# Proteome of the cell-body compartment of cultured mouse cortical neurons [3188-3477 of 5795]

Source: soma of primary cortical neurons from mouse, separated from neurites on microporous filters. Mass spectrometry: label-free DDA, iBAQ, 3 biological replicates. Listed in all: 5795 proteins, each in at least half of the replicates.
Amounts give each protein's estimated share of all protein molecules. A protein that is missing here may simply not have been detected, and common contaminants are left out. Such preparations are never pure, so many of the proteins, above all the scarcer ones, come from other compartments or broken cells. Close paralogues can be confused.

- Washc3 | 21 ppm, annotated in: early endosome
- Srp72 | 21 ppm
- Glyr1 | 21 ppm, annotated in: nucleus and chromosome
- Ptdss2 | 21 ppm, annotated in: endoplasmic reticulum and membrane
- Cul4a | 21 ppm
- Mtpap | 21 ppm, annotated in: cytoplasm and mitochondrion
- Camk1d | 21 ppm, annotated in: cytoplasm and nucleus
- Syvn1 | 21 ppm, annotated in: endoplasmic reticulum
- Islr2 | 21 ppm, annotated in: cell membrane
- Prelid3a | 21 ppm, annotated in: mitochondrion
- Camsap1 | 21 ppm, annotated in: cytoplasm and cytoskeleton
- Cdc42bpa | 21 ppm, annotated in: cytoplasm and cell projection
- Rufy2 | 21 ppm, annotated in: nucleus
- Nacad | 21 ppm, annotated in: cytoplasm and nucleus
- Sh3bgrl2 | 21 ppm, annotated in: nucleus
- Cnot3 | 21 ppm, annotated in: nucleus and cytoplasm
- Ntsr1 | 21 ppm, annotated in: cell membrane and membrane raft
- Ntrk3 | 21 ppm, annotated in: membrane
- Txnl4a | 21 ppm, annotated in: nucleus
- Dkc1 | 21 ppm, annotated in: nucleus and nucleolus
- H1f10 | 21 ppm
- Yme1l1 | 21 ppm, annotated in: mitochondrion
- Mrpl39 | 21 ppm, annotated in: mitochondrion
- Msi2 | 21 ppm, annotated in: cytoplasm
- Pex11b | 21 ppm, annotated in: peroxisome
- Gla | 21 ppm, annotated in: lysosome
- Tnr | 21 ppm, annotated in: secreted and extracellular space
- Cacna2d2 | 21 ppm, annotated in: membrane
- Lin7b | 21 ppm, annotated in: cell membrane and basolateral cell membrane
- Ppp3cc | 21 ppm, found in 2 of 3, annotated in: mitochondrion
- Gnal | 21 ppm, annotated in: cell membrane
- Borcs5 | 21 ppm, annotated in: lysosome
- Ten1 | 21 ppm, annotated in: nucleus and chromosome
- Ubtd2 | 21 ppm, annotated in: cytoplasm
- Pltp | 21 ppm, annotated in: secreted and nucleus
- Ctnnbl1 | 21 ppm, annotated in: nucleus
- Tecpr1 | 21 ppm, annotated in: cytoplasmic vesicle and autophagosome membrane
- Adprs | 21 ppm, annotated in: nucleus and cytoplasm
- Gsdme | 21 ppm, annotated in: cell membrane and cytoplasm
- Vasp | 21 ppm, annotated in: cytoplasm and cytoskeleton
- Prkci | 21 ppm, annotated in: cytoplasm and membrane
- Rgma | 21 ppm, annotated in: cell membrane
- Lnpep | 21 ppm, annotated in: cell membrane and endomembrane system
- Daam1 | 21 ppm, annotated in: cytoplasm and cytoskeleton
- Rcc2 | 21 ppm, annotated in: nucleus and nucleolus
- Ferry3 | 21 ppm, annotated in: cytoplasm and early endosome
- Cdk16 | 21 ppm, annotated in: cytoplasm and cytoplasmic vesicle
- C1qc | 21 ppm, annotated in: secreted and cell surface
- Gprin3 | 21 ppm
- Tmem87a | 21 ppm, annotated in: cell membrane and Golgi
- Add1 | 21 ppm
- Tacc2 | 21 ppm, annotated in: cytoplasm and nucleus
- Fntb | 21 ppm
- Mfge8 | 21 ppm, annotated in: membrane and secreted
- Nudt16l1 | 20 ppm, annotated in: nucleus
- Grm3 | 20 ppm, annotated in: cell membrane
- Hax1 | 20 ppm, annotated in: mitochondrion and endoplasmic reticulum
- Cpne8 | 20 ppm
- Gfod1 | 20 ppm, annotated in: secreted
- Rdh13 | 20 ppm, annotated in: mitochondrion
- Ldah | 20 ppm, annotated in: lipid droplet and endoplasmic reticulum
- Timm17a | 20 ppm, annotated in: mitochondrion
- Asap1 | 20 ppm, annotated in: cytoplasm and membrane
- Dhrs13 | 20 ppm, annotated in: secreted
- Nherf2 | 20 ppm, annotated in: endomembrane system and nucleus
- Cacnb3 | 20 ppm, annotated in: cytoplasm
- Ppp4c | 20 ppm, annotated in: cytoplasm and nucleus
- Clptm1l | 20 ppm, annotated in: endoplasmic reticulum
- Arvcf | 20 ppm, annotated in: cell junction and adherens junction
- Wdfy3 | 20 ppm, annotated in: nucleus and cytoplasm
- Adnp | 20 ppm, annotated in: nucleus and chromosome
- Uck2 | 20 ppm
- Tbc1d23 | 20 ppm, annotated in: Golgi and cytoplasmic vesicle
- Igsf21 | 20 ppm, annotated in: postsynaptic cell membrane
- Cd47 | 20 ppm
- Chkb | 20 ppm
- Ocrl | 20 ppm, annotated in: cytoplasmic vesicle and phagosome membrane
- Oxr1 | 20 ppm, annotated in: mitochondrion and nucleus
- Psip1 | 20 ppm, annotated in: nucleus
- Slc24a2 | 20 ppm, annotated in: cell membrane
- Lhfpl4 | 20 ppm, annotated in: cell projection and dendrite
- Znrf2 | 20 ppm, annotated in: endosome membrane and lysosome
- Met | 20 ppm, annotated in: membrane
- Cd99 | 20 ppm, annotated in: membrane
- Lmbrd2 | 20 ppm, annotated in: cell membrane
- Cartpt | 20 ppm, annotated in: secreted
- Usp4 | 20 ppm, annotated in: cytoplasm and nucleus
- Nup205 | 20 ppm
- Desi1 | 20 ppm, annotated in: cytoplasm and nucleus
- Gnpat | 20 ppm, annotated in: peroxisome
- Rwdd4 | 20 ppm
- Rad23a | 20 ppm, annotated in: nucleus
- Dtymk | 20 ppm
- Sgsm1 | 20 ppm, annotated in: Golgi and cytoplasm
- Srrm1 | 20 ppm, annotated in: nucleus
- Rbm22 | 20 ppm, annotated in: nucleus and cytoplasm
- Setd7 | 20 ppm, annotated in: nucleus and chromosome
- Stard7 | 20 ppm, annotated in: mitochondrion
- Rpa3 | 20 ppm, annotated in: nucleus
- Rab11fip2 | 20 ppm, annotated in: cell membrane and recycling endosome membrane
- Wnk2 | 20 ppm, annotated in: cytoplasm and cell membrane
- Aamdc | 20 ppm, annotated in: cytoplasm
- Plxnb2 | 20 ppm, annotated in: cell membrane
- Usp11 | 20 ppm, annotated in: nucleus and cytoplasm
- Mapk8ip1 | 20 ppm, annotated in: cytoplasm and perinuclear region
- Sparcl1 | 20 ppm, annotated in: secreted and extracellular space
- Adgrb3 | 19 ppm, annotated in: cell membrane
- Bid | 19 ppm, annotated in: cytoplasm and mitochondrion
- Dcun1d1 | 19 ppm, annotated in: nucleus and cytoplasm
- Bad | 19 ppm, annotated in: mitochondrion and cytoplasm
- Rbmx | 19 ppm, annotated in: nucleus
- Luc7l | 19 ppm
- Fbxo22 | 19 ppm, annotated in: cytoplasm and myofibril
- Wdr44 | 19 ppm, annotated in: cytoplasm and cytosol
- Rars2 | 19 ppm, annotated in: mitochondrion
- Ubap2 | 19 ppm, annotated in: nucleus and chromosome
- Cadps | 19 ppm, annotated in: synapse and cytoplasmic vesicle
- Rit2 | 19 ppm, annotated in: nucleus and cell membrane
- Csnk1e | 19 ppm, annotated in: cytoplasm and nucleus
- Pex3 | 19 ppm, annotated in: peroxisome
- Senp3 | 19 ppm, annotated in: nucleus and nucleolus
- Ptgfrn | 19 ppm, annotated in: endoplasmic reticulum and Golgi
- Bloc1s1 | 19 ppm, annotated in: mitochondrion and cytoplasm
- Ate1 | 19 ppm, annotated in: nucleus and cytoplasm
- Tcaf1 | 19 ppm, annotated in: cell membrane
- Rimbp2 | 19 ppm, annotated in: cell membrane and synapse
- Dnajb2 | 19 ppm, annotated in: cytoplasm and nucleus
- Prpf40a | 19 ppm, annotated in: nucleus
- Grm2 | 19 ppm, annotated in: cell membrane and synapse
- Tenm3 | 19 ppm, annotated in: cell membrane and cell projection
- Ergic2 | 19 ppm, annotated in: endoplasmic reticulum and Golgi
- Son | 19 ppm, annotated in: nucleus
- Tex10 | 19 ppm, annotated in: nucleus and nucleolus
- Cacnb4 | 19 ppm
- Naa20 | 19 ppm, annotated in: cytoplasm and nucleus
- Kdelr1 | 19 ppm, annotated in: Golgi and cytoplasmic vesicle
- Ago2 | 19 ppm, annotated in: cytoplasm and p-body
- Arhgef12 | 19 ppm, annotated in: cytoplasm and membrane
- Custos | 19 ppm, annotated in: nucleus
- Actn4 | 19 ppm, annotated in: nucleus and cytoplasm
- Vma12 | 19 ppm, annotated in: cytoplasmic vesicle and copi-coated vesicle membrane
- Ech1 | 19 ppm, annotated in: mitochondrion and peroxisome
- Cyth3 | 19 ppm, annotated in: cytoplasm and cytosol
- Mfap1b/Mfap1a | 19 ppm, annotated in: nucleus
- Camk2n1 | 19 ppm, annotated in: synapse and cell projection
- Creb1 | 19 ppm, annotated in: nucleus
- Fhip1b | 19 ppm
- Arfgef1 | 19 ppm, annotated in: cytoplasm and perinuclear region
- Os9 | 19 ppm, annotated in: endoplasmic reticulum
- Nup210 | 19 ppm, annotated in: nucleus and nuclear pore complex
- Wbp11 | 19 ppm, annotated in: nucleus and cytoplasm
- Cacna1e | 19 ppm, annotated in: membrane
- Ube2e2/Ube2e3/Ube2e1 | 19 ppm
- Septin7 | 19 ppm
- Clcc1 | 19 ppm, annotated in: endoplasmic reticulum
- Pcid2 | 19 ppm, annotated in: cytoplasm and nucleus
- Mrtfb | 19 ppm, annotated in: nucleus
- Clstn1 | 19 ppm, annotated in: postsynaptic cell membrane and endoplasmic reticulum
- Tln2 | 19 ppm, annotated in: cytoplasm and cell junction
- Ddi2 | 19 ppm, annotated in: cytoplasm and cytosol
- Ppp1r11 | 19 ppm
- Trappc14 | 18 ppm, annotated in: cytoplasm and cytoskeleton
- Avl9 | 18 ppm, annotated in: recycling endosome and membrane
- Zbtb8os | 18 ppm
- Mrpl32 | 18 ppm, annotated in: mitochondrion
- Tsc1 | 18 ppm, annotated in: lysosome and cytoplasm
- Slc25a29 | 18 ppm, annotated in: mitochondrion
- Ndc1 | 18 ppm, annotated in: nucleus and nuclear pore complex
- Dym | 18 ppm, annotated in: cytoplasm and Golgi
- Sec24a | 18 ppm, annotated in: cytoplasmic vesicle and copii-coated vesicle membrane
- Lclat1 | 18 ppm, annotated in: endoplasmic reticulum
- Sgpl1 | 18 ppm, annotated in: endoplasmic reticulum
- Ints7 | 18 ppm, annotated in: nucleus and chromosome
- Ralgapa1 | 18 ppm, annotated in: cytoplasm and nucleus
- Nat14 | 18 ppm, annotated in: membrane
- Nars2 | 18 ppm, annotated in: mitochondrion
- Coq6 | 18 ppm, annotated in: mitochondrion and Golgi
- Slc20a2 | 18 ppm, annotated in: cell membrane and apical cell membrane
- Uap1 | 18 ppm, annotated in: cytoplasm and cytosol
- Dennd10 | 18 ppm, annotated in: late endosome
- Anapc5 | 18 ppm, annotated in: nucleus and cytoplasm
- Dnajc13 | 18 ppm
- Scfd2 | 18 ppm
- Mrpl54 | 18 ppm, annotated in: mitochondrion
- Scn2a | 18 ppm, annotated in: cell membrane
- Rab24 | 18 ppm, annotated in: cytoplasm and cytosol
- Wdr45b | 18 ppm, annotated in: preautophagosomal structure and lysosome
- Nadk2 | 18 ppm, annotated in: mitochondrion
- Arpp21 | 18 ppm, annotated in: cytoplasm
- Cog5 | 18 ppm, annotated in: cytoplasm and cytosol
- Fut8 | 18 ppm, annotated in: Golgi
- Bmpr2 | 18 ppm, annotated in: cell membrane
- Stxbp5l | 18 ppm, annotated in: cytoplasm and cell membrane
- Cds1 | 18 ppm, annotated in: endoplasmic reticulum
- Fkbp5 | 18 ppm, annotated in: cytoplasm and nucleus
- Entpd5 | 18 ppm, annotated in: endoplasmic reticulum and secreted
- Tbcc | 18 ppm, annotated in: cytoplasm
- Prcp | 18 ppm, annotated in: lysosome
- Slc2a6 | 18 ppm, annotated in: lysosome
- Phf6 | 18 ppm, annotated in: nucleus and nucleolus
- Hecw1 | 18 ppm, annotated in: cytoplasm
- Vstm2l | 18 ppm
- Rab3ip | 18 ppm, annotated in: cytoplasm and nucleus
- Stau1 | 18 ppm, annotated in: cytoplasm and rough endoplasmic reticulum
- Arih1 | 18 ppm, annotated in: cytoplasm and nucleus
- Mpp3 | 18 ppm, annotated in: apical cell membrane and cell membrane
- Wdr41 | 18 ppm, annotated in: cytoplasm
- Pik3ca | 18 ppm
- Itpr1 | 18 ppm, annotated in: endoplasmic reticulum and cytoplasmic vesicle
- Smyd5 | 18 ppm, annotated in: cytoplasm
- Papss1 | 18 ppm
- Vps4b | 18 ppm, annotated in: late endosome membrane
- Scrn3 | 18 ppm
- Bdnf | 18 ppm, annotated in: secreted
- Adpgk | 18 ppm, annotated in: secreted
- Opcml | 18 ppm
- Akap8l | 18 ppm, annotated in: nucleus and pml body
- Disp2 | 18 ppm, annotated in: membrane
- Cpsf2 | 18 ppm, annotated in: nucleus
- Synpr | 18 ppm, annotated in: cytoplasmic vesicle and secretory vesicle
- Plrg1 | 18 ppm, annotated in: nucleus
- Slc30a3 | 18 ppm, annotated in: cytoplasmic vesicle and secretory vesicle
- Ylpm1 | 18 ppm, annotated in: nucleus
- Stk4 | 18 ppm, annotated in: cytoplasm and nucleus
- Smarca4 | 18 ppm, annotated in: nucleus
- Ciao2b | 18 ppm, annotated in: nucleus and cytoplasm
- Elac2 | 18 ppm, annotated in: mitochondrion and nucleus
- Pck2 | 18 ppm, annotated in: mitochondrion
- Fbxl18 | 18 ppm
- Mrpl34 | 18 ppm, annotated in: mitochondrion
- Ddx19b | 18 ppm
- Cep170b | 18 ppm, annotated in: cytoplasm and cytoskeleton
- Abca3 | 18 ppm, annotated in: endosome and multivesicular body membrane
- Ppp2cb | 18 ppm, annotated in: cytoplasm and nucleus
- Oxnad1 | 18 ppm
- Mthfd2 | 18 ppm, annotated in: mitochondrion
- Tor1aip1 | 18 ppm, annotated in: nucleus
- Zdhhc17 | 17 ppm, annotated in: Golgi and cytoplasmic vesicle membrane
- Nup85 | 17 ppm, annotated in: nucleus and nuclear pore complex
- Lrfn4 | 17 ppm, annotated in: membrane
- Rab30 | 17 ppm, annotated in: membrane and Golgi
- Stk25 | 17 ppm, annotated in: cytoplasm and Golgi
- Igsf9b | 17 ppm, annotated in: cell membrane and postsynaptic cell membrane
- Lrrc8a | 17 ppm, annotated in: cell membrane and lysosome
- Apc | 17 ppm, annotated in: cell junction and adherens junction
- Nudcd2 | 17 ppm, annotated in: chromosome and centromere
- Nup50 | 17 ppm, annotated in: nucleus and nuclear pore complex
- Snx10 | 17 ppm, annotated in: cytoplasm and endosome membrane
- Mrpl18 | 17 ppm, annotated in: mitochondrion
- Clec16a | 17 ppm, annotated in: endosome membrane and lysosome
- F8a1 | 17 ppm, annotated in: cytoplasm and nucleus
- Fto | 17 ppm, annotated in: nucleus and cytoplasm
- Grm7 | 17 ppm, annotated in: cell membrane
- Lrrc8b | 17 ppm, annotated in: cell membrane and endoplasmic reticulum
- Tbck | 17 ppm, annotated in: cytoplasm and cytoskeleton
- Rnf11 | 17 ppm, annotated in: early endosome and recycling endosome
- Sympk | 17 ppm, annotated in: cytoplasm and cytoskeleton
- Pnkd | 17 ppm, annotated in: cell membrane and mitochondrion
- Arhgap32 | 17 ppm, annotated in: postsynaptic density and cell projection
- Vldlr | 17 ppm, annotated in: membrane and clathrin-coated pit
- Abcf3 | 17 ppm
- Dnajc19 | 17 ppm, annotated in: mitochondrion
- Scaper | 17 ppm
- Dmac2l | 17 ppm, annotated in: mitochondrion
- Chga | 17 ppm, annotated in: cytoplasmic vesicle and secretory vesicle
- Stard4 | 17 ppm
- Spats2 | 17 ppm, annotated in: cytoplasm
- Slc35e1 | 17 ppm, annotated in: membrane
- Dgkd | 17 ppm, annotated in: cell membrane and membrane
- Ccdc28b | 17 ppm, annotated in: cytoplasm and cytoskeleton
- Mmaa | 17 ppm, annotated in: mitochondrion and cytoplasm
- Samd8 | 17 ppm, annotated in: endoplasmic reticulum
- Wsb2 | 17 ppm
- Rps6ka5 | 17 ppm, annotated in: nucleus
- Rhbdd2 | 17 ppm, annotated in: Golgi
- Irf2bpl | 17 ppm, annotated in: nucleus
- Sc5d | 17 ppm, annotated in: endoplasmic reticulum
- Pik3r4 | 17 ppm, annotated in: late endosome and cytoplasmic vesicle
- Mgrn1 | 17 ppm, annotated in: early endosome and cytoplasm
- Abhd17c | 17 ppm, annotated in: recycling endosome membrane and cell projection
- Mars2 | 17 ppm, annotated in: mitochondrion
- Ninj1 | 17 ppm, found in 2 of 3, annotated in: cell membrane and synaptic cell membrane
- Tspan31 | 17 ppm, annotated in: membrane
- Pcdh8 | 17 ppm, annotated in: cell membrane and cell projection
- Smarcd3 | 17 ppm, annotated in: nucleus
- Prps2 | 17 ppm
- Sema7a | 17 ppm, annotated in: cell membrane
- Chm | 17 ppm, annotated in: cytoplasm and cytosol
- Rbm42 | 17 ppm, annotated in: nucleus and cytoplasm
- Abhd10 | 17 ppm, annotated in: mitochondrion